Schizosaccharomyces pombe amk2, 5'-AMP-activated protein kinase subunit beta [P78789]

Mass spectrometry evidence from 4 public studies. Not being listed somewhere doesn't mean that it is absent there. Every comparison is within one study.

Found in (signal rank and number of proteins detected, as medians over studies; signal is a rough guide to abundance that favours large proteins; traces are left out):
cultured cells: #1600 of 3000 (2 studies, 1300 to 1900)

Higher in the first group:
phosphate-free medium for 4 h vs before starvation [Schizosaccharomyces pombe whole-cell lysates]: 1.4x
phosphate-free medium for 8 h vs before starvation [Schizosaccharomyces pombe whole-cell lysates]: 1.6x
phosphate-free medium for 12 h vs before starvation [Schizosaccharomyces pombe whole-cell lysates]: 1.7x
phosphate-free medium for 24 h vs before starvation [Schizosaccharomyces pombe whole-cell lysates]: 1.5x
phosphate starvation for 12 h vs phosphate-replete medium [culture medium of Schizosaccharomyces pombe cells grown in defined synthetic medium for 12 h]: 1.9x (n=3)